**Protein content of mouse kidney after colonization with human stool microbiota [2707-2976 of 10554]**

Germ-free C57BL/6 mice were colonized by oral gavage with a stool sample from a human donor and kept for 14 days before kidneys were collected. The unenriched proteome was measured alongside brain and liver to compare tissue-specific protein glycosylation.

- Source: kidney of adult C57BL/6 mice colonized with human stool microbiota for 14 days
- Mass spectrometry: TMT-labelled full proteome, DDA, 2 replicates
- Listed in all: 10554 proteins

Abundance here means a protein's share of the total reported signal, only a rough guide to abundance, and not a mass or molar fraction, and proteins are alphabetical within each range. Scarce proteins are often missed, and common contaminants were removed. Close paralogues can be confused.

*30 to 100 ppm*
- Abcb10, ATP-binding cassette sub-family B member 10, mitochondrial
- Abcc1, Multidrug resistance-associated protein 1
- Abraxas2, BRISC complex subunit Abraxas 2
- Acsl4, Long-chain-fatty-acid--CoA ligase 4
- Actn2, Alpha-actinin-2
- Acyp1, Acylphosphatase-1
- Acyp2, Acylphosphatase-2
- Add2, Beta-adducin
- Afg2a, ATPase family gene 2 protein homolog A
- Agpat1, 1-acyl-sn-glycerol-3-phosphate acyltransferase alpha
- Akap10, A-kinase anchor protein 10, mitochondrial
- Aktip, AKT-interacting protein
- Ankib1, Ankyrin repeat and IBR domain-containing protein 1
- Appl2, DCC-interacting protein 13-beta
- Aqr, RNA helicase aquarius
- Arhgap10, Rho GTPase-activating protein 10
- Arhgap21, Rho GTPase-activating protein 21
- Arhgap26, Rho GTPase-activating protein 26
- Arhgef1, Rho guanine nucleotide exchange factor 1
- Arhgef11, Rho guanine nucleotide exchange factor (GEF) 11
- Atp11c, Phospholipid-transporting ATPase 11C
- Atp8a1, Phospholipid-transporting ATPase IA
- Bag1, BAG family molecular chaperone regulator 1
- Baiap2l2, BAR/IMD domain-containing adapter protein 2-like 2
- Bcar1, Breast cancer anti-estrogen resistance protein 1
- Bola3, BolA-like protein 3
- Brd4, Bromodomain-containing protein 4
- Btf3, Transcription factor BTF3
- Bzw2, eIF5-mimic protein 1
- Camk4, Calcium/calmodulin-dependent protein kinase type IV
- Cc2d1a, Coiled-coil and C2 domain-containing protein 1A
- Ccdc9, Coiled-coil domain-containing protein 9
- Cd63, CD63 antigen
- Cdhr2, Cadherin-related family member 2
- Cdv3, Protein CDV3
- Cfd, Complement factor D
- Cherp, Calcium homeostasis endoplasmic reticulum protein
- Chil3, Chitinase-like protein 3
- Chmp1b1, Charged multivesicular body protein 1B1
- Chmp2b, Charged multivesicular body protein 2b
- Chmp5, Charged multivesicular body protein 5
- Ciapin1, Anamorsin
- Cmah, Cytidine monophosphate-N-acetylneuraminic acid hydroxylase
- Cnksr2, Connector enhancer of kinase suppressor of ras 2
- Cntnap1, Contactin-associated protein 1
- Cog3, Conserved oligomeric Golgi complex subunit 3
- Col15a1, Collagen alpha-1(XV) chain
- Commd2, COMM domain-containing protein 2
- Coq4, Ubiquinone biosynthesis protein COQ4 homolog, mitochondrial
- Cox14, Cytochrome c oxidase assembly protein COX14
- Cox7a1, Cytochrome c oxidase subunit 7A1, mitochondrial
- Cpped1, Serine/threonine-protein phosphatase CPPED1
- Csnk1a1, Casein kinase I isoform alpha
- Csnk2b, Casein kinase II subunit beta
- Cspg4, Chondroitin sulfate proteoglycan 4
- Ctcf, Transcriptional repressor CTCF
- Cyp2a4, Cytochrome P450 2A4
- Cyp2c70, Cytochrome P450 2C70
- Cyp4f14, Leukotriene-B4 omega-hydroxylase 3
- Dclk1, Serine/threonine-protein kinase DCLK1
- Ddx39a, ATP-dependent RNA helicase DDX39A
- Dhrs11, Dehydrogenase/reductase SDR family member 11
- Dhx36, ATP-dependent DNA/RNA helicase DHX36
- Dis3, Exosome complex exonuclease RRP44
- Dlg3, Disks large homolog 3
- Dmd, Dystrophin
- Dnajb6, DnaJ homolog subfamily B member 6
- Dnph1, 5-hydroxymethyl-dUMP N-hydrolase
- Dtd1, D-aminoacyl-tRNA deacylase 1
- Eef1e1, Eukaryotic translation elongation factor 1 epsilon-1
- Efr3a, Protein EFR3 homolog A
- Eif2b4, Translation initiation factor eIF2B subunit delta
- Eif4a3, Eukaryotic initiation factor 4A-III
- Elmo3, Engulfment and cell motility protein 3
- Emc8, ER membrane protein complex subunit 8
- Eml1, Echinoderm microtubule-associated protein-like 1
- Epb41l5, Band 4.1-like protein 5
- Epb42, Protein 4.2
- Ermp1, Endoplasmic reticulum metallopeptidase 1
- Etnppl, Ethanolamine-phosphate phospho-lyase
- Evi5, Ecotropic viral integration site 5 protein
- Ewsr1, RNA-binding protein EWS
- Faah, Fatty-acid amide hydrolase 1
- Fam83h, Protein FAM83H
- Fars2, Phenylalanine--tRNA ligase, mitochondrial
- Fhl2, Four and a half LIM domains protein 2
- Fn3k, Fructosamine-3-kinase
- Foxred1, FAD-dependent oxidoreductase domain-containing protein 1
- Fundc2, FUN14 domain-containing protein 2
- Fus, RNA-binding protein FUS
- Gatad2a, Transcriptional repressor p66 alpha
- Gbp7, Guanylate-binding protein 7
- Gdap1l1, Ganglioside-induced differentiation-associated protein 1-like 1
- Gipc1, PDZ domain-containing protein GIPC1
- Gja1, Gap junction alpha-1 protein
- Glod5, Glyoxalase domain-containing protein 5
- Gng5, Guanine nucleotide-binding protein G(I)/G(S)/G(O) subunit gamma-5
- Gpr158, Metabotropic glycine receptor
- Gprc5c, G-protein coupled receptor family C group 5 member C
- Grk2, Beta-adrenergic receptor kinase 1
- Gtpbp1, GTP-binding protein 1
- Guk1, Guanylate kinase
- Gys1, Glycogen [starch] synthase, muscle
- Hars2, Histidine--tRNA ligase, mitochondrial
- Hbb-b2, Hemoglobin subunit beta-2
- Hdhd3, Haloacid dehalogenase-like hydrolase domain-containing protein 3
- Heatr1, HEAT repeat-containing protein 1
- Herc1, HECT and RLD domain-containing E3 ubiquitin protein ligase family member 1
- Hm13, Signal peptide peptidase
- Hmgb3, High mobility group protein B3
- Hnrnpdl, Heterogeneous nuclear ribonucleoprotein D-like
- Homer1, Homer protein homolog 1
- Hscb, Iron-sulfur cluster co-chaperone protein HscB
- Hspa12b, Heat shock 70 kDa protein 12B
- Hycc2, Hyccin 2
- Iba57, Iron-sulfur cluster assembly factor IBA57, mitochondrial
- Ipo11, Importin-11
- Itga3, Integrin alpha-3
- Iyd, Iodotyrosine deiodinase 1
- Kif1c, Kinesin-like protein KIF1C
- Kif3a, Kinesin-like protein KIF3A
- Lama3, Laminin subunit alpha-3
- Larp7, La-related protein 7
- Lmbrd2, G-protein coupled receptor-associated protein LMBRD2
- Lrrc7, Leucine-rich repeat-containing protein 7
- Ltn1, E3 ubiquitin-protein ligase listerin
- Lyplal1, Lysophospholipase-like protein 1
- Lzic, Protein LZIC
- Magi1, Membrane-associated guanylate kinase, WW and PDZ domain-containing protein 1
- Magi2, Membrane-associated guanylate kinase, WW and PDZ domain-containing protein 2
- Map1s, Microtubule-associated protein 1S
- Map4k3, Mitogen-activated protein kinase kinase kinase kinase 3
- Mapk10, Mitogen-activated protein kinase 10
- Mars2, Methionine--tRNA ligase, mitochondrial
- Mbnl2, Muscleblind-like protein 2
- Metap1, Methionine aminopeptidase 1
- Mgll, Monoglyceride lipase
- Mms19, MMS19 nucleotide excision repair protein homolog
- Mroh1, Maestro heat-like repeat-containing protein family member 1
- Mrpl16, Large ribosomal subunit protein uL16m
- Mrpl2, Large ribosomal subunit protein uL2m
- Mrpl43, Large ribosomal subunit protein mL43
- Mrpl53, Large ribosomal subunit protein mL53
- Mrpl9, Large ribosomal subunit protein bL9m
- Mrps12, Small ribosomal subunit protein uS12m
- Mrps23, Small ribosomal subunit protein mS23
- Mrps27, Small ribosomal subunit protein mS27
- Mrps33, Small ribosomal subunit protein mS33
- Mtarc1, Mitochondrial amidoxime-reducing component 1
- Mtfr1l, Mitochondrial fission regulator 1-like
- Mtr, Methionine synthase
- Mtx2, Metaxin-2
- Mydgf, Myeloid-derived growth factor
- Myo15b, Myosin XVB
- Nap1l1, Nucleosome assembly protein 1-like 1
- Nat10, RNA cytidine acetyltransferase
- Ncoa7, Nuclear receptor coactivator 7
- Ndufb4, NADH dehydrogenase [ubiquinone] 1 beta subcomplex subunit 4
- Ngef, Ephexin-1
- Nhsl2, NHS-like protein 2
- Nisch, Nischarin
- Nos1, Nitric oxide synthase 1
- Nrxn1, Neurexin-1
- P4ha1, Prolyl 4-hydroxylase subunit alpha-1
- Pck2, Phosphoenolpyruvate carboxykinase [GTP], mitochondrial
- Pcyox1, Prenylcysteine oxidase 1
- Pdcd10, Programmed cell death protein 10
- Pdcd6, Programmed cell death protein 6
- Pdia2, Protein disulfide-isomerase A2
- Pdpr, Pyruvate dehydrogenase phosphatase regulatory subunit, mitochondrial
- Pgam5, Serine/threonine-protein phosphatase PGAM5, mitochondrial
- Phldb1, Pleckstrin homology-like domain family B member 1
- Pigs, GPI-anchor transamidase component PIGS
- Pik3r1, Phosphatidylinositol 3-kinase regulatory subunit alpha
- Pip5k1c, Phosphatidylinositol 4-phosphate 5-kinase type-1 gamma
- Plcg1, 1-phosphatidylinositol 4,5-bisphosphate phosphodiesterase gamma-1
- Plrg1, Pleiotropic regulator 1
- Plxnb1, Plexin-B1
- Ppfia2, Liprin-alpha-2
- Ppic, Peptidyl-prolyl cis-trans isomerase C
- Ppil1, Peptidyl-prolyl cis-trans isomerase-like 1
- Ppm1g, Protein phosphatase 1G
- Ppox, Protoporphyrinogen oxidase
- Prkag1, 5'-AMP-activated protein kinase subunit gamma-1
- Prkra, Interferon-inducible double-stranded RNA-dependent protein kinase activator A
- Prmt5, Protein arginine N-methyltransferase 5
- Ptrh2, Peptidyl-tRNA hydrolase 2, mitochondrial
- Pxdn, Peroxidasin homolog
- Pxmp2, Peroxisomal membrane protein 2
- Rabgap1l, Rab GTPase-activating protein 1-like
- Rad21, Double-strand-break repair protein rad21 homolog
- Rad50, DNA repair protein RAD50
- Ranbp3, Ran-binding protein 3
- Rap1b, Ras-related protein Rap-1b
- Rassf8, Ras association domain-containing protein 8
- Rbm22, Pre-mRNA-splicing factor RBM22
- Rdh11, Retinol dehydrogenase 11
- Ren1, Renin-1
- Rhog, Rho-related GTP-binding protein RhoG
- Rhot2, Mitochondrial Rho GTPase 2
- Rnf20, E3 ubiquitin-protein ligase BRE1A
- Rpap3, RNA polymerase II-associated protein 3
- Rps27l, Small ribosomal subunit protein eS27-like
- S100a1, Protein S100-A1
- Sco1, Protein SCO1 homolog, mitochondrial
- Sec13, Protein SEC13 homolog
- Serpina6, Corticosteroid-binding globulin
- Serpinb9, Leukocyte elastase inhibitor
- Serping1, Plasma protease C1 inhibitor
- Sfxn5, Sideroflexin-5
- Sgta, Small glutamine-rich tetratricopeptide repeat-containing protein alpha
- Sigirr, Single Ig IL-1-related receptor
- Sik3, Serine/threonine-protein kinase SIK3
- Sin3a, Paired amphipathic helix protein Sin3a
- Sirt5, NAD-dependent protein deacylase sirtuin-5, mitochondrial
- Slc10a2, Ileal sodium/bile acid cotransporter
- Slc44a4, Choline transporter-like protein 4
- Slc4a1ap, Solute carrier family 4 (anion exchanger), member 1, adaptor protein
- Smarcc1, SWI/SNF complex subunit SMARCC1
- Smpd2, Sphingomyelin phosphodiesterase 2
- Sms, Spermine synthase
- Snap23, Synaptosomal-associated protein 23
- Sntb1, Beta-1-syntrophin
- Snu13, NHP2-like protein 1
- Sorl1, Sortilin-related receptor
- Srsf7, Serine/arginine-rich splicing factor 7
- Stam, Signal transducing adapter molecule 1
- Stau1, Double-stranded RNA-binding protein Staufen homolog 1
- Stx12, Syntaxin-12
- Stx4, Syntaxin-4
- Sult1c2, Sulfotransferase 1C2
- Supt6h, Transcription elongation factor SPT6
- Tacc2, Transforming acidic coiled-coil-containing protein 2
- Tanc1, Protein TANC1
- Tbc1d13, TBC1 domain family member 13
- Tdrd7, Tudor domain-containing protein 7
- Tfip11, Tuftelin-interacting protein 11
- Thumpd1, THUMP domain-containing protein 1
- Thyn1, Thymocyte nuclear protein 1
- Timmdc1, Complex I assembly factor TIMMDC1, mitochondrial
- Tmco1, Calcium load-activated calcium channel
- Tnpo1, Transportin-1
- Tom1, Target of Myb1 membrane trafficking protein
- Tomm22, Mitochondrial import receptor subunit TOM22 homolog
- Tpd52, Tumor protein D52
- Trim2, Tripartite motif-containing protein 2
- Trim3, Tripartite motif-containing protein 3
- Triobp, TRIO and F-actin-binding protein
- Trip10, Cdc42-interacting protein 4
- Tsc2, Tuberin
- Tsg101, Tumor susceptibility gene 101 protein
- Tsnax, Translin-associated protein X
- Txnrd3, Thioredoxin reductase 3
- Ube2l3, Ubiquitin-conjugating enzyme E2 L3
- Ubr1, E3 ubiquitin-protein ligase UBR1
- Uck1, Uridine-cytidine kinase 1
- Ugt1a6, UDP-glucuronosyltransferase 1A6
- Urod, Uroporphyrinogen decarboxylase
- Vps45, Vacuolar protein sorting-associated protein 45
- Vtn, Vitronectin
- Wars2, Tryptophan--tRNA ligase, mitochondrial
- Wdr26, WD repeat-containing protein 26
- Wdr33, pre-mRNA 3' end processing protein WDR33
- Wdr37, WD repeat-containing protein 37
- Wdr81, WD repeat-containing protein 81
- Xrcc1, DNA repair protein XRCC1
- Xrcc5, X-ray repair cross-complementing protein 5
- Zc3h11a, Zinc finger CCCH domain-containing protein 11A
- Zc3hav1, Zinc finger CCCH-type antiviral protein 1
- Znf326, DBIRD complex subunit ZNF326